Rattus norvegicus Naca Nascent polypeptide associated complex subunit alpha [M0R9L0]

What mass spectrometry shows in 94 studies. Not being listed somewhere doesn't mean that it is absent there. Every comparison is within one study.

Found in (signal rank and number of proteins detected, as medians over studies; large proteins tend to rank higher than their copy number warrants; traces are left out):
- heart primordium [no. 75 of 7200 (1 study)]
- primitive heart tube [no. 110 of 7100 (1 study)]
- cultured neuronal cells [no. 110 of 6300 (1 study)]
- left atrium [no. 130 of 5600 (1 study)]
- atrial cardiomyocytes [no. 120 of 4400 (1 study)]
- right atrium [no. 140 of 5700 (1 study)]
- left ventricle [no. 140 of 5400 (1 study)]
- right ventricle [no. 160 of 5300 (1 study)]
- blood [no. 110 of 1400 (1 study)]
- PC12 cells [no. 200 of 3700 (2 studies, 180 to 230)]
- cardiomyocytes [no. 280 of 4200 (2 studies, 170 to 390)]
- heart left ventricle [no. 290 of 3300 (5 studies, 23 to 640)]
- INS-1E cells [no. 440 of 6300 (2 studies, 280 to 600)]
- submandibular gland [no. 400 of 4700 (1 study)]
- RCS cells [no. 350 of 3400 (1 study)]
- heart [no. 350 of 3200 (10 studies, middle half 230 to 600)]
- thymus [no. 380 of 3800 (1 study)]
- skeletal muscle [no. 370 of 3400 (1 study)]
- bone marrow mesenchymal stromal cells [no. 610 of 7300 (1 study)]
- plantaris muscle [no. 240 of 1100 (1 study)]
- R28 cells [no. 500 of 4200 (1 study)]
- INS-1 cells [no. 570 of 5000 (1 study)]
- astrocytes [no. 380 of 2200 (2 studies, 280 to 480)]
- testis [no. 600 of 4400 (2 studies, 350 to 840)]
- spermatids [no. 610 of 4200 (1 study)]
- lung [no. 840 of 7600 (2 studies, 500 to 1200)]
- cardiac fibroblasts [no. 510 of 2800 (1 study)]
- prostate [no. 610 of 3900 (1 study)]
- NR8383 cells [no. 770 of 6000 (1 study)]
- Sertoli cells [no. 720 of 4400 (1 study)]
- spermatocytes [no. 720 of 4300 (1 study)]
- primary hepatocytes [no. 510 of 2200 (1 study)]
- cerebral cortex [no. 780 of 3900 (1 study)]
- kidney [no. 990 of 6200 (4 studies, 500 to 1100)]
- ependymal cells [no. 460 of 1100 (1 study)]
- cardiomyocyte-neuron co-culture [no. 670 of 2500 (1 study)]
- skin [no. 380 of 780 (1 study)]
- oligodendrocyte precursor cells [no. 800 of 3400 (1 study)]
- medial amygdala [no. 920 of 4500 (1 study)]
- cortical neurons [no. 790 of 3300 (2 studies, 580 to 1000)]
- colon [no. 600 of 1800 (1 study)]
- trigeminal ganglion [no. 1100 of 4800 (1 study)]
- liver [no. 960 of 3500 (9 studies, middle half 720 to 1200)]
- tibialis anterior muscle [no. 420 of 640 (1 study)]
- C6 cells [no. 470 of 770 (1 study)]
- liver microtissues [no. 520 of 880 (1 study)]
- ovary [no. 870 of 2400 (1 study)]
- spinal cord [no. 1600 of 6700 (2 studies, 550 to 2700)]
- biotube graft [no. 790 of 1600 (1 study)]
- hippocampus [no. 1400 of 4400 (9 studies, middle half 1100 to 2000)]
- visual cortex [no. 930 of 1900 (1 study)]
- brain [no. 1300 of 3300 (5 studies, 820 to 1500)]
- neocortex [no. 1300 of 3300 (1 study)]
- nucleus accumbens [no. 2000 of 5900 (2 studies, 1400 to 2500)]
- spinal dorsal horn [no. 1200 of 1700 (1 study)]
- medial prefrontal cortex [no. 2000 of 4500 (1 study)]
- frontal cortex [no. 2500 of 4800 (1 study)]
- neurointermediate lobe of pituitary [no. 3300 of 7400 (2 studies, 2300 to 4400)]
- kidney tubules [no. 3100 of 5900 (1 study)]
- glomerulus [no. 3400 of 6200 (1 study)]
- cerebellum molecular layer [no. 3500 of 5100 (1 study)]

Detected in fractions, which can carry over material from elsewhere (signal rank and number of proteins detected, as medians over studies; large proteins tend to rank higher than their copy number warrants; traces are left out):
- right ventricle, mitochondria [no. 39 of 2500 (1 study)]
- INS-1E cells, cytoplasm [no. 150 of 6800 (1 study)]
- INS-1E cells, membranes [no. 340 of 9300 (1 study)]
- heart, mitochondria [no. 230 of 790 (1 study)]
- INS-1E cells, nucleus [no. 900 of 9300 (1 study)]
- cultured neuronal cells, culture medium [no. 810 of 2900 (1 study)]
- liver, microsomes [no. 1400 of 5400 (1 study)]

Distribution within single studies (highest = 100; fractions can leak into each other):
- fractions of INS-1E cells: cytoplasm 100, whole 37, membranes 36, nucleus 18

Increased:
- 1 day of differentiation vs undifferentiated myoblasts — membrane-enriched fraction of rat L6 myoblast cell line differentiated into myotubes — 1.4x (n=3)
- 3 days of differentiation vs undifferentiated myoblasts — membrane-enriched fraction of rat L6 myoblast cell line differentiated into myotubes — 2.9x (n=3)
- 7-day myotubes vs undifferentiated myoblasts — membrane-enriched fraction of rat L6 myoblast cell line differentiated into myotubes — 7.9x (n=3)

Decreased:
- myocardial infarction vs sham operation, 15 days after operation — heart tissue of rats — 2.2x (n=3)
- Tbx18 transduction vs GFP transduction — neonatal rat ventricular myocytes in culture — 2x (n=5)

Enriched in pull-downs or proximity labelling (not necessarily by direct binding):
- biotinylated (+H2O2) vs non-activated (-H2O2) Cavβ2b-APEX2 pull-down — streptavidin pull-downs from adult rat cardiomyocytes expressing Cavβ2b-V5-APEX2, treated with biotin-phenol — quantified only in with H2O2 (n=3)

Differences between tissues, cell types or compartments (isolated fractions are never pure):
- cardiac fibroblasts vs cardiomyocytes — Rattus norvegicus — 1.5x lower (n=3)
- defect callus with scaffold vs contralateral bone, diabetic rats, 21 days — femoral bone tissue of rats — 2.3x higher (n=4)
- cytoplasm vs total lysate — Rattus norvegicus INS-1E cells — 1.9x higher (n=3)
- nucleus vs total lysate — Rattus norvegicus INS-1E cells — 2.2x lower (n=3)
- lung vs kidney — Rattus norvegicus — 1.5x lower (n=4)

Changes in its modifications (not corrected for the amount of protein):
- S1122 phosphorylation (M0R9L0): hyperosmotic stress vs untreated — differentiated rat L6 myotubes — 4.4x higher (n=3)
- S1125 phosphorylation (M0R9L0): hyperosmotic stress vs untreated — differentiated rat L6 myotubes — 5.6x higher (n=3)
- S1249 phosphorylation (M0R9L0): TPA vs untreated — differentiated rat L6 myotubes — 8.8x higher (n=3)
- S1249 phosphorylation (M0R9L0): hyperosmotic stress vs untreated — differentiated rat L6 myotubes — 6.8x higher (n=3)
- S1451 phosphorylation (M0R9L0): hyperosmotic stress vs untreated — differentiated rat L6 myotubes — 3.1x higher (n=3)
- S1454 phosphorylation (M0R9L0): hyperosmotic stress vs untreated — differentiated rat L6 myotubes — 2.9x higher (n=3)
- S1617 phosphorylation (M0R9L0): hyperosmotic stress vs untreated — differentiated rat L6 myotubes — 3x higher (n=3)
- S1720 phosphorylation (M0R9L0): hyperosmotic stress vs untreated — differentiated rat L6 myotubes — 3.3x higher (n=3)
- S328 phosphorylation (M0R9L0): thapsigargin vs untreated — differentiated rat L6 myotubes — 5.3x lower (n=4)
- S332 phosphorylation (M0R9L0): DNP vs untreated — differentiated rat L6 myotubes — quantified only in DNP (n=4)
- S345 phosphorylation (M0R9L0): DNP vs untreated — differentiated rat L6 myotubes — 2.3x lower (n=4)
- S345 phosphorylation (M0R9L0): hyperosmotic stress vs untreated — differentiated rat L6 myotubes — 2x higher (n=3)
- S446 phosphorylation (M0R9L0): hyperosmotic stress vs untreated — differentiated rat L6 myotubes — 3.7x higher (n=3)
- S521 phosphorylation (M0R9L0): hyperosmotic stress vs untreated — differentiated rat L6 myotubes — 2.2x higher (n=3)
- S524 phosphorylation (M0R9L0): aripiprazole vs untreated — differentiated rat L6 myotubes — quantified only in aripiprazole (n=4)
- S526 phosphorylation (M0R9L0): aripiprazole vs untreated — differentiated rat L6 myotubes — quantified only in aripiprazole (n=4)
- S529 phosphorylation (M0R9L0): DNP vs untreated — differentiated rat L6 myotubes — quantified only in DNP (n=4)
- S770 phosphorylation (M0R9L0): hyperosmotic stress vs untreated — differentiated rat L6 myotubes — 7.6x higher (n=3)
- S861 phosphorylation (M0R9L0): hyperosmotic stress vs untreated — differentiated rat L6 myotubes — 3x higher (n=3)
- S939 phosphorylation (M0R9L0): hyperosmotic stress vs untreated — differentiated rat L6 myotubes — 3.9x higher (n=3)
- S942 phosphorylation (M0R9L0): hyperosmotic stress vs untreated — differentiated rat L6 myotubes — 4.7x higher (n=3)
- T191 phosphorylation (M0R9L0): hyperosmotic stress vs untreated — differentiated rat L6 myotubes — 25x higher (n=3)
- T909 phosphorylation (M0R9L0): hyperosmotic stress vs untreated — differentiated rat L6 myotubes — 1.7x higher (n=3)
- T941 phosphorylation (M0R9L0): hyperosmotic stress vs untreated — differentiated rat L6 myotubes — 4.5x higher (n=3)